== CEP43 Centrosomal protein 43, Homo sapiens [O95684] (entries 1 to 199 of 398) ==

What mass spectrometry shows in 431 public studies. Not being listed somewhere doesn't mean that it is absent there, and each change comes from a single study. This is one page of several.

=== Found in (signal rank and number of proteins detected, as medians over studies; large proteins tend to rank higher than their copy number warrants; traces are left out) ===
- HEK293 Flp-In cells  no. 1400 of 8400 (1 study)
- Flp-In 293 cells  no. 1300 of 7700 (1 study)
- testis  no. 1400 of 5700 (1 study)
- H9 embryonic stem cells  no. 1200 of 4600 (1 study)
- 1321N1 cells  no. 2100 of 11000 (1 study)
- HaCaT cells (Homo sapiens with Human alphaherpesvirus 1)  no. 1600 of 5800 (1 study)
- SK-MEL-28 cells  no. 2400 of 11000 (1 study)
- BeWo b30 cells  no. 1500 of 4000 (1 study)
- MDA-MB-436 cells  no. 1000 of 1600 (1 study)
- Huh-7 Lunet cells  no. 1300 of 2700 (1 study)
- Panc-1 cells  no. 2000 of 6200 (6 studies, 1300 to 3700)
- GAMG cells  no. 2300 of 7400 (1 study)
- K562 cells  no. 2100 of 5900 (17 studies, middle half 1800 to 2500)
- mammary xenograft tumor (Homo sapiens with Mus musculus)  no. 2400 of 8100 (1 study)
- VL-17A cells  no. 2100 of 6100 (1 study)
- HaCaT cells  no. 2500 of 8400 (3 studies, 1600 to 3700)
- MelJuSo cells  no. 2300 of 6700 (1 study)
- prostate cancer cells  no. 2800 of 9600 (1 study)
- cultured breast cell line  no. 2400 of 6900 (1 study)
- U2OS cells  no. 2300 of 6600 (13 studies, middle half 1800 to 2800)
- JJN-3 cells  no. 2600 of 8400 (1 study)
- GP2d cells  no. 2300 of 6200 (1 study)
- neural stem cells  no. 2600 of 8400 (2 studies, 1600 to 3700)
- osteosarcoma cells  no. 2400 of 7100 (1 study)
- HCT-15 cells  no. 2300 of 5900 (2 studies, 2200 to 2300)
- H1299 cells  no. 2500 of 7300 (3 studies, 2300 to 3400)
- SNU-C5 cells (Homo sapiens with Escherichia coli)  no. 2800 of 9100 (1 study)
- giant cell tumor of bone cells  no. 2600 of 7000 (1 study)
- SK-BR-3 cells  no. 2300 of 5700 (2 studies, 1600 to 3000)
- ERα-CALUX cells  no. 2100 of 4700 (1 study)
- ovarian clear cell carcinoma cells  no. 2400 of 6100 (1 study)
- SupT1 cells  no. 1500 of 2300 (1 study)
- SNU-C5 cells  no. 2800 of 8000 (1 study)
- bone marrow mesenchymal stem cells  no. 2600 of 7100 (1 study)
- hESC-derived organoids  no. 2700 of 7200 (1 study)
- stem cell-derived cerebral organoids  no. 2400 of 5600 (1 study)
- NB4 cells  no. 2500 of 6000 (1 study)
- PANC-1 and stellate cell co-culture  no. 1500 of 2200 (1 study)
- MM6 cells  no. 2500 of 5900 (1 study)
- THP-1 macrophages (Homo sapiens with Vaccinia virus)  no. 2800 of 7200 (1 study)
- HT-29 cells  no. 3000 of 8300 (4 studies, 2200 to 4100)
- Flp-In T-REx 293 cells  no. 3000 of 8300 (1 study)
- LS180 cells  no. 3500 of 11000 (1 study)
- Mono-Mac-6 cells  no. 2600 of 6000 (1 study)
- DAOY cells  no. 2800 of 7000 (1 study)
- lymphoma cell lines  no. 3200 of 9100 (1 study)
- HEK293T cells  no. 2700 of 6300 (27 studies, middle half 2300 to 3400)
- 22Rv1 cells  no. 3000 of 7300 (1 study)
- NCI-H929 cells  no. 3200 of 8500 (1 study)
- A549-ACE2 cells (Homo sapiens with Severe acute respiratory syndrome coronavirus 2)  no. 2700 of 5700 (2 studies, 2300 to 3000)
- embryonic stem cells  no. 3000 of 7200 (5 studies, 2900 to 3200)
- RPE-1 cells  no. 2400 of 4600 (1 study)
- HepG2 cells  no. 2900 of 6700 (17 studies, middle half 2100 to 4300)
- THP-1 cells  no. 2800 of 6100 (7 studies, 2000 to 3500)
- OCI-AML2 cells  no. 2600 of 5200 (2 studies, 2200 to 3000)
- KARPAS-45 cells  no. 2100 of 3400 (1 study)
- A549-ACE2 cells  no. 2700 of 5700 (2 studies, 2400 to 3100)
- QBI-293 cells  no. 3100 of 7000 (1 study)
- bronchial epithelial cells  no. 2200 of 3700 (1 study)
- DLD-1 cells  no. 3300 of 7800 (4 studies, 1700 to 4500)
- Jurkat cells  no. 3000 of 6700 (12 studies, middle half 2000 to 3500)
- HEK293 cells  no. 3100 of 7100 (32 studies, middle half 2300 to 3700)
- iPSC-derived neuronal cells  no. 3200 of 7600 (1 study)
- MDA-MB-231 cells  no. 3000 of 6600 (9 studies, middle half 2800 to 4300)
- fibroblasts (Homo sapiens with human cytomegalovirus)  no. 3000 of 6600 (1 study)
- HK-2 cells (Homo sapiens with Severe acute respiratory syndrome coronavirus 2)  no. 2500 of 4300 (1 study)
- NCI-H1975 cells  no. 3400 of 7900 (1 study)
- osteoblasts  no. 3200 of 7100 (1 study)
- HFFF2 cells (Homo sapiens with Human betaherpesvirus 5)  no. 3100 of 6800 (1 study)
- double-positive cells  no. 2900 of 5800 (1 study)
- OCI-Ly1 cells  no. 3400 of 7900 (1 study)
- colon cancer cells  no. 3000 of 6100 (1 study)
- neurons  no. 2900 of 5800 (1 study)
- skeletal muscle  no. 2800 of 5100 (1 study)
- neural progenitor cells  no. 3300 of 7300 (3 studies, 2800 to 3800)
- MCF7 and T47D cells  no. 3300 of 7400 (1 study)
- SiHa cells (Homo sapiens with Human papillomavirus type 16)  no. 2400 of 3900 (1 study)
- neutrophils  no. 2400 of 3800 (2 studies, 1400 to 3400)
- CD4+ T cells  no. 3400 of 7700 (1 study)
- JHOC-5 cells  no. 3200 of 6900 (2 studies, 3200 to 3300)
- HUVEC-CS cells  no. 3000 of 5900 (1 study)
- cultured cancer cells  no. 3600 of 8300 (1 study)
- Ramos cells  no. 3200 of 6700 (2 studies, 2500 to 4000)
- MDA-MB-231-LM2 cells  no. 3000 of 5600 (1 study)
- cancer cell lines  no. 3300 of 6900 (2 studies, 2900 to 3700)
- PLB-985 cells  no. 3100 of 5900 (1 study)
- THP-1 cells (Homo sapiens with Semliki Forest virus)  no. 2800 of 4900 (1 study)
- tumor  no. 3200 of 6200 (1 study)
- U937 cells  no. 2900 of 5400 (4 studies, 2700 to 3600)
- OV81.2 cells  no. 3400 of 7200 (1 study)
- intestinal epithelial cell monolayers  no. 3000 of 5500 (1 study)
- U-87 MG cells  no. 3600 of 7900 (2 studies, 3000 to 4100)
- pelvis bone marrow  no. 3000 of 5500 (1 study)
- Caco-2 cells  no. 2900 of 5200 (5 studies, 2700 to 3600)
- iPSC-derived midbrain progenitor cells  no. 3300 of 6700 (1 study)
- T47D cells  no. 3100 of 5600 (1 study)
- RKO cells  no. 3500 of 7200 (2 studies, 3400 to 3600)
- mesenchymal stem cells  no. 3600 of 7500 (1 study)
- dermal microvascular endothelial cells  no. 3400 of 6700 (2 studies, 2500 to 4300)
- MOLT-4 cells  no. 3100 of 5600 (2 studies, 2700 to 3500)
- trophoblast stem cells  no. 2700 of 4400 (1 study)
- telencephalic organoids  no. 3200 of 5900 (1 study)
- vertebra bone marrow  no. 3100 of 5400 (1 study)
- THP-1 macrophages  no. 3100 of 5600 (3 studies, 2600 to 3500)
- MIA PaCa-2 cells  no. 3300 of 6100 (8 studies, middle half 2800 to 3400)
- T-REx-293 cells  no. 3500 of 7100 (2 studies, 3300 to 3800)
- BT-549 cells  no. 3600 of 7500 (1 study)
- BLM cells  no. 3700 of 7700 (1 study)
- HEK293T cells (Homo sapiens with Severe acute respiratory syndrome coronavirus 2)  no. 3000 of 5200 (1 study)
- HUVEC  no. 3700 of 7900 (2 studies, 2800 to 4700)
- MOLM-13 cells  no. 3700 of 7600 (2 studies, 3400 to 3900)
- 1BR3-hTERT cells  no. 3600 of 7400 (1 study)
- trophectoderm-like cells  no. 3900 of 8600 (1 study)
- 451Lu cells  no. 2700 of 4000 (1 study)
- induced pluripotent stem cells  no. 3800 of 7800 (11 studies, middle half 3100 to 4000)
- 2-cell embryo  no. 3300 of 6100 (1 study)
- A431 cells  no. 3800 of 8000 (2 studies, 3500 to 4200)
- Huh7 cells  no. 3800 of 7600 (7 studies, 2300 to 4800)
- HFFF-TERT fibroblasts (Homo sapiens with human cytomegalovirus)  no. 3300 of 5800 (1 study)
- SK-N-BE(2)-C cells  no. 3000 of 4700 (1 study)
- HEK293A cells  no. 2900 of 4400 (1 study)
- blastocyst  no. 3300 of 5800 (1 study)
- UT-7 cells  no. 3300 of 5900 (1 study)
- fibroblasts (Homo sapiens with Human betaherpesvirus 5)  no. 3600 of 6900 (1 study)
- PL-21 cells  no. 3300 of 5700 (1 study)
- SUM159PT cells  no. 3300 of 5600 (3 studies, 3100 to 3400)
- Calu-3 cells  no. 3800 of 7400 (1 study)
- MEG-01 cells  no. 3800 of 7400 (1 study)
- pancreatic cancer cells  no. 3700 of 7000 (2 studies, 3500 to 3900)
- hTERT RPE-1 cells  no. 3900 of 7800 (2 studies, 3100 to 4700)
- cerebral organoids  no. 3700 of 6800 (3 studies, 3600 to 4600)
- MCF-7 cells  no. 4000 of 7900 (8 studies, middle half 3800 to 4400)
- A2780 cells  no. 3900 of 7600 (2 studies, 3800 to 4000)
- SKM-1 cells  no. 3500 of 6000 (1 study)
- kidney  no. 3600 of 6400 (1 study)
- MDA-MB-468 cells  no. 3700 of 6700 (3 studies, 2000 to 4000)
- HFFF2 cells  no. 3700 of 6700 (1 study)
- TIG-3 cells  no. 3700 of 6700 (1 study)
- tumor pericytes  no. 3400 of 5600 (1 study)
- SH-SY5Y cells  no. 4100 of 8000 (10 studies, middle half 3800 to 4600)
- HFFF-TERT fibroblasts (Homo sapiens with Human betaherpesvirus 5)  no. 3800 of 7000 (2 studies, 3500 to 4100)
- skin fibroblasts  no. 3900 of 7300 (2 studies, 2600 to 5200)
- OCI-AML5 cells  no. 3500 of 5900 (1 study)
- KURAMOCHI cells  no. 3200 of 5100 (1 study)
- HAP1 cells  no. 3800 of 7100 (8 studies, middle half 3100 to 4100)
- CD34+ hematopoietic stem/progenitor cells  no. 3800 of 7000 (1 study)
- BT40 cells  no. 3100 of 4600 (1 study)
- Huh7 cells (Homo sapiens with MERS coronavirus)  no. 3800 of 6900 (1 study)
- EOL-1 cells  no. 3500 of 5900 (1 study)
- SCC13 cells  no. 3000 of 4400 (1 study)
- Kasumi-1 cells  no. 3300 of 5000 (2 studies, 2800 to 3800)
- HCT116 cells  no. 3800 of 6700 (16 studies, middle half 3500 to 4400)
- BT-20 cells  no. 4200 of 8100 (1 study)
- LNCaP AI cells  no. 3800 of 6700 (1 study)
- SNU-423 cells  no. 3800 of 6600 (1 study)
- LM2 cells  no. 4000 of 7400 (1 study)
- SU.86.86 cells  no. 4200 of 7900 (1 study)
- Caco-2 cells (Homo sapiens with Severe acute respiratory syndrome coronavirus 2)  no. 3400 of 5100 (4 studies, 2800 to 3400)
- mesangial cells  no. 3900 of 6800 (1 study)
- bone marrow plasma cells  no. 3700 of 5900 (1 study)
- NT2-D1 cells  no. 3300 of 4800 (1 study)
- Calu-3 cells (Homo sapiens with Severe acute respiratory syndrome coronavirus 2)  no. 4100 of 7400 (2 studies, 3900 to 4400)
- KG-1a cells  no. 3700 of 6000 (1 study)
- fibroblasts  no. 4100 of 7300 (3 studies, 4100 to 5100)
- colorectal cancer organoids  no. 3800 of 6300 (2 studies, 3800 to 3900)
- leukemic stem/progenitor cells  no. 4300 of 7800 (1 study)
- head and neck squamous cell carcinoma tumor  no. 4600 of 9200 (1 study)
- U251 cells  no. 4000 of 6600 (2 studies, 3200 to 4800)
- HMC3 cells  no. 4400 of 8200 (1 study)
- A549 cells (Homo sapiens with Influenza B virus)  no. 3500 of 5300 (1 study)
- K029A cells  no. 4000 of 6600 (1 study)
- fibroblasts (Homo sapiens with Murine respirovirus)  no. 4200 of 7300 (1 study)
- LX-2 cells  no. 4200 of 7300 (2 studies, 4000 to 4400)
- RS4;11 cells  no. 3700 of 5800 (1 study)
- mobilized peripheral blood CD34+ cells  no. 4500 of 8300 (1 study)
- A375R cells  no. 3700 of 5600 (1 study)
- SIG-M5 cells  no. 3700 of 5800 (1 study)
- Hep3B2.1-7 cells  no. 4000 of 6600 (1 study)
- SW620 cells  no. 4200 of 7200 (2 studies, 3400 to 5000)
- OCI-AML3 cells  no. 3800 of 6000 (1 study)
- NB1 cells  no. 4500 of 8300 (2 studies, 4200 to 4800)
- MV4-11 cells  no. 4000 of 6700 (5 studies, 2400 to 5100)
- SW1990 cells  no. 4200 of 7000 (1 study)
- cancer-associated fibroblasts  no. 4000 of 6400 (1 study)
- 293T cells (Homo sapiens with Severe acute respiratory syndrome coronavirus 2)  no. 4300 of 7600 (1 study)
- germinal vesicle oocytes  no. 3900 of 6000 (1 study)
- SW480 cells  no. 4500 of 8200 (4 studies, 3600 to 5600)
- 293T cells  no. 4300 of 7600 (1 study)
- SaOS-2 cells  no. 4200 of 7000 (1 study)
- CD8+ CAR-T cells  no. 4000 of 6400 (1 study)
- iPSC-derived neurons  no. 3800 of 5700 (2 studies, 2900 to 4700)
- SKOV3-IP1 cells  no. 4000 of 6300 (1 study)
- A375 cells  no. 4200 of 6800 (5 studies, 3300 to 5000)
- SEM cells  no. 4600 of 8100 (1 study)
- AML cells  no. 4000 of 6200 (2 studies, 3900 to 4100)
- DKFZ-BT40 cells  no. 3800 of 5600 (1 study)
- embryoid bodies  no. 4400 of 7200 (1 study)
- COR-L24 cells  no. 4700 of 8500 (1 study)
- Huh7 cells (Homo sapiens with Severe acute respiratory syndrome coronavirus 2)  no. 4500 of 7600 (1 study)